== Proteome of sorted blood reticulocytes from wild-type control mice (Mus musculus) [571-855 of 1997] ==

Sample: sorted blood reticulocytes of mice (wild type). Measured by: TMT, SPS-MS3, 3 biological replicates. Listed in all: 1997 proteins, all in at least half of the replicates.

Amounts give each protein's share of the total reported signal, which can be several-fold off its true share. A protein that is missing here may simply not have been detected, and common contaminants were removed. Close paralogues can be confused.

  Psmd8, 26S proteasome non-ATPase regulatory subunit 8  0.047%
  Elob, Elongin-B  0.047%
  Chordc1, Cysteine and histidine-rich domain-containing protein 1  0.047%
  Dnajc13, DnaJ heat shock protein family (Hsp40) member C13  0.047%
  Eif3m, Eukaryotic translation initiation factor 3 subunit M  0.047%
  Gtpbp2, GTP-binding protein 2  0.047%
  Csnk2a1, Casein kinase II subunit alpha  0.047%
  Slc43a1, Large neutral amino acids transporter small subunit 3  0.046%
  Eef1e1, Eukaryotic translation elongation factor 1 epsilon-1  0.046%
  Cops4, COP9 signalosome complex subunit 4  0.046%
  Abcb10, ATP-binding cassette sub-family B member 10, mitochondrial  0.046%
  Armt1, Damage-control phosphatase ARMT1  0.046%
  Atp2b4, Plasma membrane calcium-transporting ATPase 4  0.046%
  Canx, Calnexin  0.046%
  Mtco2, Cytochrome c oxidase subunit 2  0.046%
  Casp3, Caspase-3  0.046%
  Adk, Adenosine kinase  0.046%
  Cox5b-ps, Cytochrome c oxidase polypeptide Vb  0.046%
  Sord, Sorbitol dehydrogenase  0.045%
  Ecpas, Proteasome adapter and scaffold protein ECM29  0.045%
  Oas3, 2'-5'-oligoadenylate synthase 3  0.045%
  Usp24, Ubiquitinyl hydrolase 1  0.045%
  Eif2ak1, Eukaryotic translation initiation factor 2-alpha kinase 1  0.045%
  Ncaph, Condensin complex subunit 2  0.045%
  Ehd4, EH domain-containing protein 4  0.045%
  Uros, Uroporphyrinogen-III synthase  0.045%
  Rps27, Small ribosomal subunit protein eS27  0.045%
  Dhx9, DEAH box protein 9  0.045%
  Kif13b, Kinesin family member 13B  0.045%
  Rbm3, RNA-binding protein 3  0.045%
  Naprt, Nicotinate phosphoribosyltransferase  0.045%
  Mtap, S-methyl-5'-thioadenosine phosphorylase  0.045%
  Ppa1, Inorganic pyrophosphatase  0.044%
  Ehd1, EH domain-containing protein 1  0.044%
  Itpa, Inosine triphosphate pyrophosphatase  0.044%
  Bmp2k, BMP-2-inducible protein kinase  0.044%
  Rnh1, Ribonuclease inhibitor  0.044%
  Ermap, Erythroid membrane-associated protein  0.044%
  Nt5c, 5'(3')-deoxyribonucleotidase, cytosolic type  0.044%
  Ap3b1, AP-3 complex subunit beta-1  0.044%
  Ghitm, Growth hormone-inducible transmembrane protein  0.044%
  Rab6a, Ras-related protein Rab-6A  0.044%
  Atp6v0a1, V-type proton ATPase 116 kDa subunit a 1  0.043%
  H2bc24, Histone H2B  0.043%
  Sdcbp, Syntenin-1  0.043%
  Pcbp1, Poly(rC)-binding protein 1  0.043%
  Gm9774, Predicted pseudogene 9774  0.043%
  Sdhb, Succinate dehydrogenase [ubiquinone] iron-sulfur subunit, mitochondrial  0.043%
  Bag6, Large proline-rich protein BAG6  0.043%
  Cul4b, Cullin-4B  0.043%
  Eif4g3, Eukaryotic translation initiation factor 4 gamma 3  0.043%
  Swap70, Switch-associated protein 70  0.043%
  Psma3, Proteasome subunit alpha type-3  0.043%
  Faf1, FAS-associated factor 1  0.042%
  Tpm1, Tropomyosin alpha-1 chain  0.042%
  Psmb1, Proteasome subunit beta type-1  0.042%
  Rap1b, Ras-related protein Rap-1b  0.042%
  Ciapin1, Anamorsin  0.042%
  Cdv3, Protein CDV3  0.042%
  Pnpo, Pyridoxine-5'-phosphate oxidase  0.042%
  Atp6v1e1, V-type proton ATPase subunit E 1  0.042%
  Vamp8, Vesicle-associated membrane protein 8  0.042%
  Vps26b, Vacuolar protein sorting-associated protein 26B  0.042%
  Csl, Citrate synthase  0.042%
  Fkbp4, Peptidyl-prolyl cis-trans isomerase FKBP4  0.041%
  Cul5, Cullin-5  0.041%
  Dnm1l, Dynamin-1-like protein  0.041%
  Rpl35, Large ribosomal subunit protein uL29  0.041%
  Fdps, Farnesyl pyrophosphate synthase  0.041%
  Ogt, UDP-N-acetylglucosamine--peptide N-acetylglucosaminyltransferase 110 kDa subunit  0.041%
  Hint1, Adenosine 5'-monophosphoramidase HINT1  0.041%
  Ndufa13, NADH dehydrogenase [ubiquinone] 1 alpha subcomplex subunit 13  0.041%
  Rpl22, Large ribosomal subunit protein eL22  0.041%
  Ppp5c, Serine/threonine-protein phosphatase 5  0.041%
  Asb6, Ankyrin repeat and SOCS box protein 6  0.04%
  Ddx19b, RNA helicase  0.04%
  Ccdc6, Coiled-coil domain-containing protein 6  0.04%
  Ctsb, Cathepsin B  0.04%
  Fbxo30, F-box only protein 30  0.04%
  Ago1, Protein argonaute-1  0.04%
  Tardbp, TAR DNA-binding protein 43  0.04%
  Zc3hav1, Zinc finger CCCH-type antiviral protein 1  0.04%
  Srp68, Signal recognition particle subunit SRP68  0.04%
  Pfas, Phosphoribosylformylglycinamidine synthase  0.04%
  Nmral1, NmrA-like family domain-containing protein 1  0.04%
  Rab14, Ras-related protein Rab-14  0.04%
  Ddi2, Protein DDI1 homolog 2  0.04%
  Rpl36a, Large ribosomal subunit protein eL42  0.04%
  Gsr, Glutathione reductase, mitochondrial  0.039%
  Nit2, Omega-amidase NIT2  0.039%
  Atp6v0d1, V-type proton ATPase subunit d 1  0.039%
  Septin8, Septin-8  0.039%
  Pmm2, Phosphomannomutase 2  0.039%
  Aldh2, Aldehyde dehydrogenase, mitochondrial  0.039%
  Zzef1, Zinc finger ZZ-type and EF-hand domain-containing protein 1  0.039%
  Acss1, Acetyl-coenzyme A synthetase 2-like, mitochondrial  0.039%
  Crip2, Cysteine-rich protein 2  0.039%
  Lap3, Cytosol aminopeptidase  0.039%
  Pbdc1, Protein PBDC1  0.038%
  Metap1, Methionine aminopeptidase 1  0.038%
  Birc6, Dual E2 ubiquitin-conjugating enzyme/E3 ubiquitin-protein ligase BIRC6  0.038%
  Septin2, Septin-2  0.038%
  Ces2g, Carboxylic ester hydrolase  0.038%
  Gss, Glutathione synthetase  0.038%
  Suox, Sulfite oxidase, mitochondrial  0.038%
  Vcpip1, Deubiquitinating protein VCPIP1  0.038%
  Ubac1, Ubiquitin-associated domain-containing protein 1  0.038%
  Mcts1, Malignant T-cell-amplified sequence 1  0.038%
  Gm20431, Predicted gene 20431  0.038%
  Uqcrb, Cytochrome b-c1 complex subunit 7  0.038%
  Tufm, Elongation factor Tu, mitochondrial  0.038%
  Bag2, BAG family molecular chaperone regulator 2  0.038%
  Actr1b, Beta-centractin  0.038%
  Cnot1, CCR4-NOT transcription complex subunit 1  0.037%
  Otub1, Ubiquitin thioesterase OTUB1  0.037%
  Ppat, Amidophosphoribosyltransferase  0.037%
  Snx6, Sorting nexin-6  0.037%
  Cops3, COP9 signalosome complex subunit 3  0.037%
  Osbp, Oxysterol-binding protein 1  0.037%
  Usp47, Ubiquitin carboxyl-terminal hydrolase 47  0.037%
  Acadl, Long-chain specific acyl-CoA dehydrogenase, mitochondrial  0.037%
  Eif4e, Eukaryotic translation initiation factor 4E  0.037%
  Vbp1, Prefoldin subunit 3  0.037%
  Lonp1, Lon protease homolog, mitochondrial  0.037%
  Rpl37a, Large ribosomal subunit protein eL43  0.037%
  RTRAF, RNA transcription, translation and transport factor protein  0.037%
  Gak, Cyclin-G-associated kinase  0.037%
  Iqsec1, IQ motif and SEC7 domain-containing protein 1  0.037%
  Map4k5, Mitogen-activated protein kinase kinase kinase kinase 5  0.037%
  Snx3, Sorting nexin-3  0.037%
  Dcaf8, DDB1- and CUL4-associated factor 8  0.036%
  Arf3, ADP-ribosylation factor 3  0.036%
  Rab10, Ras-related protein Rab-10  0.036%
  Slc25a37, Mitoferrin-1  0.036%
  Ppp1r7, Protein phosphatase 1 regulatory subunit 7  0.036%
  Pitpna, Phosphatidylinositol transfer protein alpha isoform  0.036%
  Cbr1, Carbonyl reductase [NADPH] 1  0.036%
  Rpl35a, Large ribosomal subunit protein eL33  0.036%
  Dera, Deoxyribose-phosphate aldolase  0.036%
  Efhd2, EF-hand domain-containing protein D2  0.036%
  Mtarc2, Mitochondrial amidoxime reducing component 2  0.036%
  Dut, Deoxyuridine 5'-triphosphate nucleotidohydrolase  0.036%
  Dnajb6, DnaJ homolog subfamily B member 6  0.036%
  Rab1b, Ras-related protein Rab-1B  0.035%
  Tagln2, Transgelin-2  0.035%
  Rab11b, Ras-related protein Rab-11B  0.035%
  Chmp1a, Charged multivesicular body protein 1a  0.035%
  Rab8a, Ras-related protein Rab-8A  0.035%
  Ptbp1, Polypyrimidine tract-binding protein 1  0.035%
  Kif5b, Kinesin-1 heavy chain  0.035%
  Prmt1, Protein arginine N-methyltransferase 1  0.035%
  Ybx1, Y-box-binding protein 1  0.035%
  Pfdn1, Prefoldin 1  0.035%
  Ndufa4, Cytochrome c oxidase subunit NDUFA4  0.035%
  Chmp4b, Charged multivesicular body protein 4b  0.035%
  Ppp1ca, Serine/threonine-protein phosphatase PP1-alpha catalytic subunit  0.035%
  Fundc2, FUN14 domain-containing protein 2  0.035%
  Rexo2, Oligoribonuclease, mitochondrial  0.035%
  Pfkl, ATP-dependent 6-phosphofructokinase, liver type  0.035%
  Bnip3l, BCL2/adenovirus E1B 19 kDa protein-interacting protein 3-like  0.034%
  Pip4k2a, Phosphatidylinositol 5-phosphate 4-kinase type-2 alpha  0.034%
  Tcea1, Transcription elongation factor A protein 1  0.034%
  Mtmr3, Phosphatidylinositol-3,5-bisphosphate 3-phosphatase MTMR3  0.034%
  Iqgap1, Ras GTPase-activating-like protein IQGAP1  0.034%
  Yod1, Ubiquitin thioesterase OTU1  0.034%
  Taok3, Serine/threonine-protein kinase TAO3  0.034%
  Cyc1, Cytochrome c1, heme protein, mitochondrial  0.034%
  Eif1, Eukaryotic translation initiation factor 1  0.034%
  Usp4, Ubiquitin carboxyl-terminal hydrolase 4  0.034%
  Etfb, Electron transfer flavoprotein subunit beta  0.034%
  Btf3l4, Transcription factor BTF3 homolog 4  0.034%
  Eno3, Beta-enolase  0.034%
  Dnajc11, DnaJ homolog subfamily C member 11  0.034%
  Nt5c2, Cytosolic purine 5'-nucleotidase  0.034%
  Me2, NAD-dependent malic enzyme, mitochondrial  0.033%
  Erp29, Endoplasmic reticulum resident protein 29  0.033%
  Slc25a12, Electrogenic aspartate/glutamate antiporter SLC25A12, mitochondrial  0.033%
  Inpp5d, Phosphatidylinositol 3,4,5-trisphosphate 5-phosphatase 1  0.033%
  Cd36, Platelet glycoprotein 4  0.033%
  Cmpk2, UMP-CMP kinase 2, mitochondrial  0.033%
  Capns1, Calpain small subunit 1  0.033%
  Atp6v1h, V-type proton ATPase subunit H  0.033%
  Kel, Kell blood group glycoprotein homolog  0.033%
  Fcho2, F-BAR domain only protein 2  0.033%
  Stard10, START domain-containing protein 10  0.033%
  Fkbp15, FK506-binding protein 15  0.033%
  Ptma, Prothymosin alpha  0.033%
  Atxn2l, Ataxin-2-like protein  0.032%
  Kntc1, Kinetochore-associated protein 1  0.032%
  Adam10, Disintegrin and metalloproteinase domain-containing protein 10  0.032%
  Cndp2, Cytosolic non-specific dipeptidase  0.032%
  Chmp2a, Charged multivesicular body protein 2a  0.032%
  Gabarapl1, Gamma-aminobutyric acid receptor-associated protein-like 1  0.032%
  Hbb-y, Globin b1  0.032%
  Nans, N-acetylneuraminate-9-phosphate synthase  0.032%
  Slc29a1, Equilibrative nucleoside transporter 1  0.032%
  Atp1a1, Sodium/potassium-transporting ATPase subunit alpha-1  0.032%
  Chchd3, MICOS complex subunit Mic19  0.032%
  Rps26, Small ribosomal subunit protein eS26  0.032%
  Ist1, IST1 homolog  0.032%
  Drg2, Developmentally-regulated GTP-binding protein 2  0.032%
  Ndufa10, NADH dehydrogenase [ubiquinone] 1 alpha subcomplex subunit 10, mitochondrial  0.032%
  Kif2a, Kinesin-like protein  0.032%
  Prkar2b, cAMP-dependent protein kinase type II-beta regulatory subunit  0.032%
  Psma5, Proteasome subunit alpha type-5  0.032%
  Etfdh, Electron transfer flavoprotein-ubiquinone oxidoreductase, mitochondrial  0.032%
  Rab34, Ras-related protein Rab-34  0.032%
  Ptgr2, Prostaglandin reductase 2  0.031%
  Lcmt1, Leucine carboxyl methyltransferase 1  0.031%
  Nploc4, Nuclear protein localization protein 4 homolog  0.031%
  Hyou1, Hypoxia up-regulated protein 1  0.031%
  Tubgcp2, Gamma-tubulin complex component 2  0.031%
  Chmp3, Charged multivesicular body protein 3  0.031%
  Etfa, Electron transfer flavoprotein subunit alpha, mitochondrial  0.031%
  Mpst, 3-mercaptopyruvate sulfurtransferase  0.031%
  Srp19, Signal recognition particle 19 kDa protein  0.031%
  Nudcd1, NudC domain-containing protein 1  0.031%
  Cmas, CMP-N-acetylneuraminic acid synthase  0.031%
  Ftl1, Ferritin  0.031%
  Gstt1, Glutathione S-transferase theta-1  0.03%
  Lamp1, Lysosome-associated membrane glycoprotein 1  0.03%
  Fbxo7, F-box only protein 7  0.03%
  M6pr, Cation-dependent mannose-6-phosphate receptor  0.03%
  Nmt2, Glycylpeptide N-tetradecanoyltransferase 2  0.03%
  Ubqln1, Ubiquilin-1  0.03%
  Usp10, Ubiquitin carboxyl-terminal hydrolase 10  0.03%
  Snap23, Synaptosomal-associated protein  0.03%
  Pycr3, Pyrroline-5-carboxylate reductase 3  0.03%
  Atp1a3, Sodium/potassium-transporting ATPase subunit alpha  0.03%
  Adss2, Adenylosuccinate synthetase isozyme 2  0.03%
  Aldh18a1, Delta-1-pyrroline-5-carboxylate synthase  0.03%
  Hnrnph1, Heterogeneous nuclear ribonucleoprotein H  0.03%
  Cops5, COP9 signalosome complex subunit 5  0.03%
  Ybx3, Y-box-binding protein 3  0.03%
  Alb, Albumin  0.029%
  Hgs, Hepatocyte growth factor-regulated tyrosine kinase substrate  0.029%
  Psmb4, Proteasome subunit beta type-4  0.029%
  Atl3, Atlastin-3  0.029%
  Psme2, Proteasome activator complex subunit 2  0.029%
  Dtx3l, E3 ubiquitin-protein ligase DTX3L  0.029%
  Ube2m, NEDD8-conjugating enzyme Ubc12  0.029%
  Tsnax, Translin-associated protein X  0.029%
  Tut7, Terminal uridylyltransferase 7  0.029%
  Trim56, E3 ubiquitin-protein ligase TRIM56  0.029%
  Pitpnb, Phosphatidylinositol transfer protein beta isoform  0.029%
  Tiprl, TIP41-like protein  0.029%
  Hbs1l, HBS1-like protein  0.029%
  Psmb7, Proteasome subunit beta type-7  0.029%
  Rnf114, E3 ubiquitin-protein ligase RNF114  0.029%
  Epb41l2, Band 4.1-like protein 2  0.029%
  Dpysl2, Dihydropyrimidinase-related protein 2  0.029%
  Guk1, Guanylate kinase  0.029%
  Rab35, Ras-related protein Rab-35  0.029%
  Sh3bgrl, Adapter Sh3bgrl  0.028%
  Srm, Spermidine synthase  0.028%
  Tollip, Toll-interacting protein  0.028%
  Grpel1, GrpE protein homolog 1, mitochondrial  0.028%
  Rps14, Small ribosomal subunit protein uS11  0.028%
  Nup93, Nuclear pore complex protein Nup93  0.028%
  Ercc6l, DNA excision repair protein ERCC-6-like  0.028%
  Dhrs4, Dehydrogenase/reductase SDR family member 4  0.028%
  Atp8a1, Phospholipid-transporting ATPase  0.028%
  Armc6, Armadillo repeat-containing protein 6  0.028%
  Nampt, Nicotinamide phosphoribosyltransferase  0.028%
  Prkaca, cAMP-dependent protein kinase catalytic subunit alpha  0.028%
  Rab5a, Ras-related protein Rab-5A  0.028%
  Eif2b5, Translation initiation factor eIF2B subunit epsilon  0.028%
  Dnajc2, DnaJ homolog subfamily C member 2  0.028%
  Cttn, Src substrate cortactin  0.028%
  Irgm1, Immunity-related GTPase family M protein 1  0.028%
  Arhgef1, Rho guanine nucleotide exchange factor 1  0.027%
  Atp6v1c1, V-type proton ATPase subunit C 1  0.027%
  Anp32a, Acidic leucine-rich nuclear phosphoprotein 32 family member A  0.027%
  Pgls, 6-phosphogluconolactonase  0.027%
  Abcg4, ATP-binding cassette subfamily G member 4  0.027%
  Manf, Mesencephalic astrocyte-derived neurotrophic factor  0.027%
  Map2k3, Dual specificity mitogen-activated protein kinase kinase 3  0.027%
  Ube2d3, Ubiquitin-conjugating enzyme E2 D3  0.027%
  Txnrd1, Thioredoxin reductase 1, cytoplasmic  0.027%
  Prkaa1, 5'-AMP-activated protein kinase catalytic subunit alpha-1  0.027%
  Coasy, Bifunctional coenzyme A synthase  0.027%
  Cacybp, Calcyclin-binding protein  0.027%
  Ndufs2, NADH dehydrogenase [ubiquinone] iron-sulfur protein 2, mitochondrial  0.027%
  Fn3k, Fructosamine-3-kinase  0.027%
  Dhx29, ATP-dependent RNA helicase DHX29  0.027%